Arabidopsis thaliana At5g60530 (Late embryogenesis abundant (LEA) protein-like protein) [AT5G60530]

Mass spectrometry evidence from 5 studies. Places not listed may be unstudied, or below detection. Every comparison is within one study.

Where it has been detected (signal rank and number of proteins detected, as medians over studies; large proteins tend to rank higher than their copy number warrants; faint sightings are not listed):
* root — rank 5200 of 7600 (3 studies, 3800 to 5300)

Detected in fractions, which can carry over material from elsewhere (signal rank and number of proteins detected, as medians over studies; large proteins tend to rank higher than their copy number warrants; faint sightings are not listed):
* root, plasma membrane — rank 980 of 4800 (1 study)

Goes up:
* nitrogen starvation vs control with nitrogen — Arabidopsis thaliana Col-0 plants — 1.7× (n=4)

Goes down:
* nitrogen starvation vs control with nitrogen, in atg5 knockout — Arabidopsis thaliana plants — 2.5× (n=4)
* nitrogen starvation vs control with nitrogen, in atg7 knockout — Arabidopsis thaliana plants — 8× (n=4)
* nitrogen starvation vs control with nitrogen, in atg8 nine-gene mutant — Arabidopsis thaliana plants — 5× (n=4)